# SNX1 – Sorting nexin 1, Equus caballus

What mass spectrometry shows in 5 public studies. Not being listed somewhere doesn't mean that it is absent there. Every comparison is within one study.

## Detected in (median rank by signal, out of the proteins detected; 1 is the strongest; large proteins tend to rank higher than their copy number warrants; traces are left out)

common digital extensor tendon [rank 580 of 3800 (1 study)]
superficial digital flexor tendon [rank 640 of 4600 (1 study)]
deep digital flexor tendon [rank 640 of 3900 (1 study)]
synovial fluid [rank 260 of 670 (1 study)]
myofibroblasts [rank 700 of 3200 (1 study)]
right atrium [rank 1100 of 4800 (1 study)]
right ventricle [rank 1200 of 4600 (1 study)]
left atrium [rank 1200 of 4500 (1 study)]
left ventricle [rank 1500 of 4500 (1 study)]
articular cartilage [rank 1200 of 3000 (1 study)]